== Protein content of bulk skeletal muscle tissue from healthy human controls [1-371 of 1857] ==

Pieces of skeletal muscle from people without muscle disease, serving as controls in a study of nemaline myopathy, were analysed by label-free data-independent mass spectrometry. Unlike single-fibre samples, bulk tissue contains a mixture of slow and fast fibres together with blood vessels, connective tissue and other resident cells.

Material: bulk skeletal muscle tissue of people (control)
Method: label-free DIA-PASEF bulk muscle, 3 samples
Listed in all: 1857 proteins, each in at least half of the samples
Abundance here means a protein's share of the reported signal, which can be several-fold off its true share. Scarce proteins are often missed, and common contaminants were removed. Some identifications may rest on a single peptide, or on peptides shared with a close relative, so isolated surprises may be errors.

rank	symbol	name	abundance (%)	detected in
1	MB	Myoglobin	5.5	3/3
2	HBB	Hemoglobin subunit beta	3.4	3/3
3	MYH7	Myosin-7	3.3	3/3
4	CA3	Carbonic anhydrase 3	2.6	3/3
5	MYL3	Myosin light chain 3	2.3	3/3
6	ACTA1	Actin, alpha skeletal muscle	2.3	3/3
7	HBA1	Hemoglobin subunit alpha	2.3	3/3
8	CKM	Creatine kinase M-type	2.2	3/3
9	TPM3	Tropomyosin alpha-3 chain	2.1	3/3
10	MYL1	Myosin light chain 1/3, skeletal muscle isoform	2	3/3
11	TPM1	Tropomyosin alpha-1 chain	1.9	3/3
12	MYL2	Myosin regulatory light chain 2, ventricular/cardiac muscle isoform	1.7	3/3
13	TPM2	Tropomyosin beta chain	1.6	3/3
14	MYL11	Myosin regulatory light chain 11	1.5	3/3
15	TNNT3	Troponin T, fast skeletal muscle	1.5	3/3
16	ALB	Albumin	1.5	3/3
17	TNNT1	Troponin T, slow skeletal muscle	1.4	3/3
18	MYH2	Myosin-2	1.4	3/3
19	ALDOA	Fructose-bisphosphate aldolase A	1.4	3/3
20	ACTN2	Alpha-actinin-2	1.3	3/3
21	ATP5F1B	ATP synthase F(1) complex subunit beta, mitochondrial	1.1	3/3
22	GAPDH	Glyceraldehyde-3-phosphate dehydrogenase	1	3/3
23	TNNI1	Troponin I, slow skeletal muscle	0.93	3/3
24	PYGM	Glycogen phosphorylase, muscle form	0.91	3/3
25	CRYAB	Alpha-crystallin B chain	0.9	3/3
26	TPI1	Triosephosphate isomerase	0.84	3/3
27	PDLIM5	PDZ and LIM domain protein 5	0.83	3/3
28	CASQ1	Calsequestrin-1	0.8	3/3
29	PGK1	Phosphoglycerate kinase 1	0.76	3/3
30	ENO3	Beta-enolase	0.74	3/3
31	HSPB6	Heat shock protein beta-6	0.67	3/3
32	SLC25A4	ADP/ATP translocase 1	0.66	3/3
33	MYBPC1	Myosin-binding protein C, slow-type	0.58	3/3
34	FHL1	Four and a half LIM domains protein 1	0.55	3/3
35	LDHA	L-lactate dehydrogenase A chain	0.55	3/3
36	FABP3	Fatty acid-binding protein, heart	0.55	3/3
37	ATP5F1A	ATP synthase F(1) complex subunit alpha, mitochondrial	0.54	3/3
38	PGAM2	Phosphoglycerate mutase 2	0.53	3/3
39	IDH2	Isocitrate dehydrogenase [NADP], mitochondrial	0.51	3/3
40	PKM	Pyruvate kinase PKM	0.48	3/3
41	AK1	Adenylate kinase isoenzyme 1	0.48	3/3
42	MYOM2	Myomesin-2	0.45	3/3
43	HSPB1	Heat shock protein beta-1	0.44	3/3
44	CKMT2	Creatine kinase S-type, mitochondrial	0.44	3/3
45	RPS27A	Ubiquitin-ribosomal protein eS31 fusion protein	0.36	3/3
46	MDH2	Malate dehydrogenase, mitochondrial	0.36	3/3
47	MDH1	Malate dehydrogenase, cytoplasmic	0.35	3/3
48	ENO2	Gamma-enolase	0.34	3/3
49	FLNC	Filamin-C	0.34	3/3
50	DBI	Acyl-CoA-binding protein	0.31	3/3
51	CS	Citrate synthase, mitochondrial	0.3	3/3
52	FARSB	Phenylalanine--tRNA ligase beta subunit	0.3	3/3
53	ACO2	Aconitate hydratase, mitochondrial	0.29	3/3
54	GPI	Glucose-6-phosphate isomerase	0.29	3/3
55	SOD1	Superoxide dismutase [Cu-Zn]	0.29	3/3
56	IGHG1	Immunoglobulin heavy constant gamma 1	0.29	3/3
57	TNNI2	Troponin I, fast skeletal muscle	0.28	3/3
58	PFKM	ATP-dependent 6-phosphofructokinase, muscle type	0.28	3/3
59	TNNC2	Troponin C, skeletal muscle	0.28	3/3
60	GOT1	Aspartate aminotransferase, cytoplasmic	0.27	3/3
61	PRDX6	Peroxiredoxin-6	0.27	3/3
62	MYOZ1	Myozenin-1	0.27	3/3
63	MYH4	Myosin-4	0.27	3/3
64	ATP2A1	Sarcoplasmic/endoplasmic reticulum calcium ATPase 1	0.26	3/3
65	NEB	Nebulin	0.26	3/3
66	COX4I1	Cytochrome c oxidase subunit 4 isoform 1, mitochondrial	0.25	3/3
67	HSPA8	Heat shock cognate 71 kDa protein	0.24	3/3
68	PDLIM3	PDZ and LIM domain protein 3	0.24	3/3
69	KDM6B	Lysine-specific demethylase 6B	0.24	3/3
70	POTEF	POTE ankyrin domain family member F	0.24	3/3
71	TF	Serotransferrin	0.23	3/3
72	TNNC1	Troponin C, slow skeletal and cardiac muscles	0.23	3/3
73	H2AC4	Histone H2A type 1-B/E	0.23	3/3
74	LDB3	LIM domain-binding protein 3	0.22	3/3
75	PEBP1	Phosphatidylethanolamine-binding protein 1	0.22	3/3
76	MYL6B	Myosin light chain 6B	0.22	3/3
77	TTN	Titin	0.22	3/3
78	CYCS	Cytochrome c	0.22	3/3
79	RTN4	Reticulon-4	0.22	3/3
80	KLHL41	Kelch-like protein 41	0.22	3/3
81	HSPA1A	Heat shock 70 kDa protein 1A	0.2	3/3
82	SOD2	Superoxide dismutase [Mn], mitochondrial	0.2	3/3
83	EEF1A2	Elongation factor 1-alpha 2	0.2	3/3
84	UQCRH	Cytochrome b-c1 complex subunit 6, mitochondrial	0.19	3/3
85	DES	Desmin	0.19	3/3
86	SERPINA1	Alpha-1-antitrypsin	0.19	3/3
87	HADHB	Trifunctional enzyme subunit beta, mitochondrial	0.19	3/3
88	MYH1	Myosin-1	0.19	3/3
89	UQCRC1	Cytochrome b-c1 complex subunit 1, mitochondrial	0.19	3/3
90	CA1	Carbonic anhydrase 1	0.19	3/3
91	MYOM1	Myomesin-1	0.18	3/3
92	PRDX3	Thioredoxin-dependent peroxide reductase, mitochondrial	0.18	3/3
93	PRDX2	Peroxiredoxin-2	0.18	3/3
94	S100A1	Protein S100-A1	0.18	3/3
95	BIN1	Myc box-dependent-interacting protein 1	0.17	3/3
96	HSPB7	Heat shock protein beta-7	0.17	3/3
97	UQCRC2	Cytochrome b-c1 complex subunit 2, mitochondrial	0.16	3/3
98	ACADVL	Very long-chain specific acyl-CoA dehydrogenase, mitochondrial	0.16	3/3
99	ENO1	Alpha-enolase	0.16	3/3
100	UQCRQ	Cytochrome b-c1 complex subunit 8	0.16	3/3
101	TCP1	T-complex protein 1 subunit alpha	0.16	3/3
102	PGM1	Phosphoglucomutase-1	0.16	3/3
103	CYC1	Cytochrome c1, heme protein, mitochondrial	0.16	3/3
104	FGA	Fibrinogen alpha chain	0.16	3/3
105	SRL	Sarcalumenin	0.15	3/3
106	LGALS1	Galectin-1	0.15	3/3
107	DLD	Dihydrolipoyl dehydrogenase, mitochondrial	0.15	3/3
108	GOT2	Aspartate aminotransferase, mitochondrial	0.15	3/3
109	SLC25A3	Solute carrier family 25 member 3	0.15	3/3
110	TRIM72	Tripartite motif-containing protein 72	0.15	3/3
111	GSTM2	Glutathione S-transferase Mu 2	0.15	3/3
112	H4C1	Histone H4	0.15	3/3
113	MYOT	Myotilin	0.15	3/3
114	FKBP3	Peptidyl-prolyl cis-trans isomerase FKBP3	0.14	3/3
115	APOA1	Apolipoprotein A-I	0.14	3/3
116	HBD	Hemoglobin subunit delta	0.14	3/3
117	MYBPC2	Myosin-binding protein C, fast-type	0.13	3/3
118	SMYD1	Histone-lysine N-methyltransferase SMYD1	0.13	3/3
119	SWAP70	Switch-associated protein 70	0.13	3/3
120	ATP2A2	Sarcoplasmic/endoplasmic reticulum calcium ATPase 2	0.13	3/3
121	COX5B	Cytochrome c oxidase subunit 5B, mitochondrial	0.12	3/3
122	COX6B1	Cytochrome c oxidase subunit 6B1	0.12	3/3
123	HADH	Hydroxyacyl-coenzyme A dehydrogenase, mitochondrial	0.12	3/3
124	PHPT1	14 kDa phosphohistidine phosphatase	0.12	3/3
125	ORM1	Alpha-1-acid glycoprotein 1	0.12	3/3
126	CFL2	Cofilin-2	0.12	3/3
127	CMBL	Carboxymethylenebutenolidase homolog	0.12	3/3
128	TUBB4B	Tubulin beta-4B chain	0.12	3/3
129	GPD1	Glycerol-3-phosphate dehydrogenase [NAD(+)], cytoplasmic	0.11	3/3
130	EIF2B2	Translation initiation factor eIF2B subunit beta	0.11	3/3
131	ATP5PB	ATP synthase peripheral stalk subunit b, mitochondrial	0.11	3/3
132	ATP5MF	ATP synthase F(0) complex subunit f, mitochondrial	0.11	3/3
133	UGDH	UDP-glucose 6-dehydrogenase	0.11	3/3
134	CYB5R1	NADH-cytochrome b5 reductase 1	0.1	3/3
135	ATP5F1C	ATP synthase F(1) complex subunit gamma, mitochondrial	0.1	3/3
136	HSPA2	Heat shock-related 70 kDa protein 2	0.1	3/3
137	PYGB	Glycogen phosphorylase, brain form	0.1	3/3
138	H2BC12	Histone H2B type 1-K	0.1	3/3
139	PADI2	Protein-arginine deiminase type-2	0.097	3/3
140	VDAC1	Non-selective voltage-gated ion channel VDAC1	0.097	3/3
141	HSPE1	10 kDa heat shock protein, mitochondrial	0.095	3/3
142	MT-CO2	Cytochrome c oxidase subunit 2	0.095	3/3
143	CASQ2	Calsequestrin-2	0.093	3/3
144	APOB	Apolipoprotein B-100	0.093	3/3
145	MYOM3	Myomesin-3	0.093	3/3
146	UGP2	UTP--glucose-1-phosphate uridylyltransferase	0.09	3/3
147	HADHA	Trifunctional enzyme subunit alpha, mitochondrial	0.09	3/3
148	AGL	Glycogen debranching enzyme	0.089	3/3
149	IGHG2	Immunoglobulin heavy constant gamma 2	0.089	3/3
150	GYG1	Glycogenin-1	0.088	3/3
151	AMPD1	AMP deaminase 1	0.088	3/3
152	GATD3B		0.087	3/3
153	SDHA	Succinate dehydrogenase [ubiquinone] flavoprotein subunit, mitochondrial	0.087	3/3
154	ATP5PF	ATP synthase peripheral stalk subunit F6, mitochondrial	0.086	3/3
155	SYNPO2	Synaptopodin-2	0.086	3/3
156	NDUFS1	NADH-ubiquinone oxidoreductase 75 kDa subunit, mitochondrial	0.086	3/3
157	ACTB	Actin, cytoplasmic 1	0.085	3/3
158	TTR	Transthyretin	0.085	3/3
159	COX5A	Cytochrome c oxidase subunit 5A, mitochondrial	0.085	3/3
160	CA2	Carbonic anhydrase 2	0.084	3/3
161	COX6A2	Cytochrome c oxidase subunit 6A2, mitochondrial	0.081	3/3
162	ANXA2	Annexin A2	0.08	3/3
163	NDUFS8	NADH dehydrogenase [ubiquinone] iron-sulfur protein 8, mitochondrial	0.08	3/3
164	PARK7	Parkinson disease protein 7	0.079	3/3
165	COX6C	Cytochrome c oxidase subunit 6C	0.078	3/3
166	NNT	NAD(P) transhydrogenase, mitochondrial	0.078	3/3
167	TUBA4A	Tubulin alpha-4A chain	0.078	3/3
168	CISD1	CDGSH iron-sulfur domain-containing protein 1	0.076	3/3
169	TMOD4	Tropomodulin-4	0.074	3/3
170	BAZ1B	Tyrosine-protein kinase BAZ1B	0.074	3/3
171	NDUFAB1	Acyl carrier protein, mitochondrial	0.073	3/3
172	UQCRFS1	Cytochrome b-c1 complex subunit Rieske, mitochondrial	0.072	3/3
173	AKR1B1	Aldo-keto reductase family 1 member B1	0.071	3/3
174	CRAT	Carnitine O-acetyltransferase	0.07	3/3
175	GLO1	Lactoylglutathione lyase	0.07	3/3
176	SH3BGR	SH3 domain-binding glutamic acid-rich protein	0.07	3/3
177	HINT1	Adenosine 5'-monophosphoramidase HINT1	0.069	3/3
178	ACAT1	Acetyl-CoA acetyltransferase, mitochondrial	0.069	3/3
179	UQCRB	Cytochrome b-c1 complex subunit 7	0.068	3/3
180	ESD	S-formylglutathione hydrolase	0.068	3/3
181	SMPX	Small muscular protein	0.067	3/3
182	SUCLG1	Succinate--CoA ligase [ADP/GDP-forming] subunit alpha, mitochondrial	0.065	3/3
183	IMMT	MICOS complex subunit MIC60	0.065	3/3
184	ANKRD2	Ankyrin repeat domain-containing protein 2	0.064	3/3
185	EIF5A	Eukaryotic translation initiation factor 5A-1	0.064	3/3
186	ACADS	Short-chain specific acyl-CoA dehydrogenase, mitochondrial	0.064	3/3
187	HP	Haptoglobin	0.064	3/3
188	ANXA6	Annexin A6	0.063	3/3
189	HSP90AB1	Heat shock protein HSP 90-beta	0.063	3/3
190	GMPPB	Mannose-1-phosphate guanylyltransferase catalytic subunit beta	0.063	3/3
191	PFKL	ATP-dependent 6-phosphofructokinase, liver type	0.062	3/3
192	MYH3	Myosin-3	0.062	3/3
193	PCMT1	Protein-L-isoaspartate(D-aspartate) O-methyltransferase	0.061	3/3
194	MT-CO1	Cytochrome c oxidase subunit 1	0.061	3/3
195	YWHAE	14-3-3 protein epsilon	0.06	3/3
196	HSPB2	Heat shock protein beta-2	0.059	3/3
197	OGDH	2-oxoglutarate dehydrogenase complex component E1	0.059	3/3
198	MYH8	Myosin-8	0.058	3/3
199	LDHB	L-lactate dehydrogenase B chain	0.058	3/3
200	TPT1	Translationally-controlled tumor protein	0.057	3/3
201	CA8	Carbonic anhydrase-related protein	0.057	3/3
202	COQ8A	Atypical kinase COQ8A, mitochondrial	0.056	3/3
203	H2BC20P	Putative histone H2B type 2-C	0.056	3/3
204	FH	Fumarate hydratase, mitochondrial	0.056	3/3
205	MYOZ2	Myozenin-2	0.055	3/3
206	NDUFS3	NADH dehydrogenase [ubiquinone] iron-sulfur protein 3, mitochondrial	0.055	3/3
207	TUFM	Elongation factor Tu, mitochondrial	0.055	3/3
208	KSR2	Kinase suppressor of Ras 2	0.054	2/3
209	ACTN1	Alpha-actinin-1	0.052	3/3
210	TXN	Thioredoxin	0.052	3/3
211	FGG	Fibrinogen gamma chain	0.052	3/3
212	CAPZA2	F-actin-capping protein subunit alpha-2	0.052	3/3
213	CYB5R3	NADH-cytochrome b5 reductase 3	0.052	3/3
214	PRDX1	Peroxiredoxin-1	0.051	3/3
215	VDAC2	Non-selective voltage-gated ion channel VDAC2	0.051	3/3
216	CBR1	Carbonyl reductase [NADPH] 1	0.051	3/3
217	SPTAN1	Spectrin alpha chain, non-erythrocytic 1	0.051	3/3
218	ATP5PD	ATP synthase peripheral stalk subunit d, mitochondrial	0.05	3/3
219	EEF1G	Elongation factor 1-gamma	0.05	3/3
220	CAV1	Caveolin-1	0.05	3/3
221	ATP5ME	ATP synthase F(0) complex subunit e, mitochondrial	0.05	3/3
222	SDHB	Succinate dehydrogenase [ubiquinone] iron-sulfur subunit, mitochondrial	0.05	3/3
223	HSP90AA1	Heat shock protein HSP 90-alpha	0.05	3/3
224	FAM162A	Protein FAM162A	0.05	3/3
225	LUM	Lumican	0.049	3/3
226	NDUFA8	NADH dehydrogenase [ubiquinone] 1 alpha subcomplex subunit 8	0.049	3/3
227	ECI1	Enoyl-CoA delta isomerase 1, mitochondrial	0.049	3/3
228	SMTNL1	Smoothelin-like protein 1	0.048	3/3
229	COQ9	Ubiquinone biosynthesis protein COQ9, mitochondrial	0.048	3/3
230	H2AZ1	Histone H2A.Z	0.048	3/3
231	H2AC20	Histone H2A type 2-C	0.048	3/3
232	ATP5MG	ATP synthase F(0) complex subunit g, mitochondrial	0.047	3/3
233	FTH1	Ferritin heavy chain	0.047	3/3
234	PGK2	Phosphoglycerate kinase 2	0.047	2/3
235	ACSL1	Long-chain-fatty-acid--CoA ligase 1	0.046	3/3
236	HPX	Hemopexin	0.046	3/3
237	P4HB	Protein disulfide-isomerase	0.046	3/3
238	UQCR10	Cytochrome b-c1 complex subunit 9	0.046	3/3
239	VIM	Vimentin	0.046	3/3
240	BLVRB	Flavin reductase (NADPH)	0.046	3/3
241	SUCLA2	Succinate--CoA ligase [ADP-forming] subunit beta, mitochondrial	0.045	3/3
242	HIBADH	3-hydroxyisobutyrate dehydrogenase, mitochondrial	0.045	3/3
243	ACTA2	Actin, aortic smooth muscle	0.045	3/3
244	HAGH	Hydroxyacylglutathione hydrolase, mitochondrial	0.045	3/3
245	DECR1	2,4-dienoyl-CoA reductase [(3E)-enoyl-CoA-producing], mitochondrial	0.045	3/3
246	IGKC	Immunoglobulin kappa constant	0.045	3/3
247	DCN	Decorin	0.044	3/3
248	VDAC3	Non-selective voltage-gated ion channel VDAC3	0.044	3/3
249	LMNA	Prelamin-A/C	0.044	3/3
250	CYB5B	Cytochrome b5 type B	0.044	3/3
251	ACTN3	Alpha-actinin-3	0.044	3/3
252	ALDH3A2	Aldehyde dehydrogenase family 3 member A2	0.043	3/3
253	MPO	Myeloperoxidase	0.042	3/3
254	SLC25A11	Mitochondrial 2-oxoglutarate/malate carrier protein	0.042	3/3
255	KLHL40	Kelch-like protein 40	0.042	3/3
256	ATP5PO	ATP synthase peripheral stalk subunit OSCP, mitochondrial	0.042	3/3
257	TBC1D15	TBC1 domain family member 15	0.041	3/3
258	CALM1	Calmodulin-1	0.041	3/3
259	NT5C3A	Cytosolic 5'-nucleotidase 3A	0.041	3/3
260	CSRP3	Cysteine and glycine-rich protein 3	0.041	3/3
261	GYS1	Glycogen [starch] synthase, muscle	0.04	3/3
262	NDUFV1	NADH dehydrogenase [ubiquinone] flavoprotein 1, mitochondrial	0.04	3/3
263	ACOT2	Acyl-coenzyme A thioesterase 2, mitochondrial	0.039	3/3
264	CAT	Catalase	0.039	3/3
265	CAMK2B	Calcium/calmodulin-dependent protein kinase type II subunit beta	0.039	3/3
266	CAVIN1	Caveolae-associated protein 1	0.038	3/3
267	RAB10	Ras-related protein Rab-10	0.038	3/3
268	CSTB	Cystatin-B	0.038	3/3
269	COX7A1	Cytochrome c oxidase subunit 7A1, mitochondrial	0.038	3/3
270	CKB	Creatine kinase B-type	0.038	3/3
271	RALY	RNA-binding protein Raly	0.037	3/3
272	YBX3	Y-box-binding protein 3	0.037	3/3
273	ADSS1	Adenylosuccinate synthetase isozyme 1	0.037	3/3
274	LMCD1	LIM and cysteine-rich domains protein 1	0.037	3/3
275	NID2	Nidogen-2	0.036	3/3
276	NDUFA13	NADH dehydrogenase [ubiquinone] 1 alpha subcomplex subunit 13	0.036	3/3
277	HSDL2	Hydroxysteroid dehydrogenase-like protein 2	0.036	3/3
278	PCBD2	Pterin-4-alpha-carbinolamine dehydratase 2	0.036	3/3
279	PDHA1	Pyruvate dehydrogenase E1 component subunit alpha, somatic form, mitochondrial	0.036	3/3
280	DLAT	Dihydrolipoyllysine-residue acetyltransferase component of pyruvate dehydrogenase complex, mitochondrial	0.036	3/3
281	PLEC	Plectin	0.035	3/3
282	S100A4	Protein S100-A4	0.035	3/3
283	ANXA5	Annexin A5	0.035	3/3
284	ACADM	Medium-chain specific acyl-CoA dehydrogenase, mitochondrial	0.035	3/3
285	NIPSNAP2	Protein NipSnap homolog 2	0.035	3/3
286	GSTO1	Glutathione S-transferase omega-1	0.035	3/3
287	SAMM50	Sorting and assembly machinery component 50 homolog	0.035	3/3
288	ADPRHL1	Inactive ADP-ribosyltransferase ARH2	0.035	3/3
289	SYNM	Synemin	0.034	3/3
290	MSN	Moesin	0.034	3/3
291	HBG1	Hemoglobin subunit gamma-1	0.034	3/3
292	PDHB	Pyruvate dehydrogenase E1 component subunit beta, mitochondrial	0.034	3/3
293	ETFA	Electron transfer flavoprotein subunit alpha, mitochondrial	0.034	3/3
294	PRDX5	Peroxiredoxin-5, mitochondrial	0.034	3/3
295	ACTBL2	Beta-actin-like protein 2	0.034	3/3
296	VAPB	Vesicle-associated membrane protein-associated protein B/C	0.033	3/3
297	ARL6IP5	PRA1 family protein 3	0.033	3/3
298	ORM2	Alpha-1-acid glycoprotein 2	0.033	3/3
299	CD59	CD59 glycoprotein	0.033	3/3
300	HSPD1	60 kDa heat shock protein, mitochondrial	0.033	3/3
301	UBE2N	Ubiquitin-conjugating enzyme E2 N	0.032	3/3
302	NDUFC2	NADH dehydrogenase [ubiquinone] 1 subunit C2	0.032	3/3
303	NDUFA9	NADH dehydrogenase [ubiquinone] 1 alpha subcomplex subunit 9, mitochondrial	0.032	3/3
304	AK3	GTP:AMP phosphotransferase AK3, mitochondrial	0.032	3/3
305	NME2	Nucleoside diphosphate kinase B	0.032	3/3
306	A2M	Alpha-2-macroglobulin	0.032	3/3
307	ECHS1	Enoyl-CoA hydratase, mitochondrial	0.031	3/3
308	ZMPSTE24	CAAX prenyl protease 1 homolog	0.031	3/3
309	PRKAR1A	cAMP-dependent protein kinase type I-alpha regulatory subunit	0.031	3/3
310	NDUFB10	NADH dehydrogenase [ubiquinone] 1 beta subcomplex subunit 10	0.031	3/3
311	BCAP31	B-cell receptor-associated protein 31	0.031	3/3
312	GSN	Gelsolin	0.03	3/3
313	PDLIM7	PDZ and LIM domain protein 7	0.03	3/3
314	NDUFA4	Cytochrome c oxidase subunit NDUFA4	0.03	3/3
315	PHB2	Prohibitin-2	0.03	3/3
316	SDHC	Succinate dehydrogenase cytochrome b560 subunit, mitochondrial	0.03	3/3
317	AHSG	Alpha-2-HS-glycoprotein	0.03	3/3
318	EHD2	EH domain-containing protein 2	0.03	3/3
319	HRC	Sarcoplasmic reticulum histidine-rich calcium-binding protein	0.03	3/3
320	FBP2	Fructose-1,6-bisphosphatase isozyme 2	0.03	3/3
321	PPP2R1A	Serine/threonine-protein phosphatase 2A 65 kDa regulatory subunit A alpha isoform	0.029	3/3
322	OBSCN	Obscurin	0.029	3/3
323	SLC25A12	Electrogenic aspartate/glutamate antiporter SLC25A12, mitochondrial	0.029	3/3
324	WDR1	WD repeat-containing protein 1	0.029	3/3
325	PREP	Prolyl endopeptidase	0.029	3/3
326	RAN	GTP-binding nuclear protein Ran	0.029	3/3
327	PACSIN3	Protein kinase C and casein kinase substrate in neurons protein 3	0.028	3/3
328	FGB	Fibrinogen beta chain	0.028	3/3
329	DDT	D-dopachrome decarboxylase	0.028	3/3
330	IDI2	Isopentenyl-diphosphate delta-isomerase 2	0.028	3/3
331	BAG3	BAG family molecular chaperone regulator 3	0.028	3/3
332	DYNC1H1	Cytoplasmic dynein 1 heavy chain 1	0.028	3/3
333	NDUFS4	NADH dehydrogenase [ubiquinone] iron-sulfur protein 4, mitochondrial	0.028	3/3
334	HMGB1	High mobility group protein B1	0.028	3/3
335	DGLUCY	D-glutamate cyclase, mitochondrial	0.027	3/3
336	DAG1	Dystroglycan 1	0.027	3/3
337	DUSP3	Dual specificity protein phosphatase 3	0.027	3/3
338	ACAA2	3-ketoacyl-CoA thiolase, mitochondrial	0.027	3/3
339	UBE2I	SUMO-conjugating enzyme UBC9	0.027	3/3
340	NPEPPS	Puromycin-sensitive aminopeptidase	0.027	3/3
341	ARHGDIA	Rho GDP-dissociation inhibitor 1	0.027	3/3
342	PSAP	Prosaposin	0.027	3/3
343	PPIA	Peptidyl-prolyl cis-trans isomerase A	0.027	3/3
344	C3	Complement C3	0.027	3/3
345	NDUFA10	NADH dehydrogenase [ubiquinone] 1 alpha subcomplex subunit 10, mitochondrial	0.027	3/3
346	NDUFS7	NADH dehydrogenase [ubiquinone] iron-sulfur protein 7, mitochondrial	0.026	3/3
347	MACROD1	ADP-ribose glycohydrolase MACROD1	0.026	3/3
348	ACYP2	Acylphosphatase-2	0.026	3/3
349	CAP2	Adenylyl cyclase-associated protein 2	0.026	3/3
350	ALDH1A1	Aldehyde dehydrogenase 1A1	0.025	3/3
351	STIP1	Stress-induced-phosphoprotein 1	0.025	3/3
352	CALR	Calreticulin	0.025	3/3
353	RPLP2	Large ribosomal subunit protein P2	0.025	3/3
354	PRKACA	cAMP-dependent protein kinase catalytic subunit alpha	0.025	3/3
355	SYNPO	Synaptopodin	0.025	3/3
356	NDUFA7	NADH dehydrogenase [ubiquinone] 1 alpha subcomplex subunit 7	0.025	3/3
357	COL6A1	Collagen alpha-1(VI) chain	0.025	3/3
358	VCL	Vinculin	0.025	3/3
359	TXN2	Thioredoxin, mitochondrial	0.025	3/3
360	SELENBP1	Methanethiol oxidase	0.025	3/3
361	PHB1	Prohibitin 1	0.025	3/3
362	RTN2	Reticulon-2	0.025	3/3
363	GRHPR	Glyoxylate reductase/hydroxypyruvate reductase	0.025	3/3
364	MYH15	Myosin-15	0.025	3/3
365	MYH9	Myosin-9	0.024	3/3
366	ETFB	Electron transfer flavoprotein subunit beta	0.024	3/3
367	NDUFS2	NADH dehydrogenase [ubiquinone] iron-sulfur protein 2, mitochondrial	0.024	3/3
368	EEF2	Elongation factor 2	0.024	3/3
369	IGHA1	Immunoglobulin heavy constant alpha 1	0.024	3/3
370	NDUFB4	NADH dehydrogenase [ubiquinone] 1 beta subcomplex subunit 4	0.024	3/3
371	GDI2	Rab GDP dissociation inhibitor beta	0.024	3/3

Myoglobin, myosins, actin, tropomyosins, troponins and creatine kinase dominate, with slow-fibre isoforms such as myosin-7, MYL3, TNNT1 and TNNI1 well represented. Glycolytic and mitochondrial enzymes, including ATP synthase subunits and the mitochondrial creatine kinase, reflect the mixed oxidative and glycolytic character of the tissue. Haemoglobin and albumin indicate the blood held within the tissue.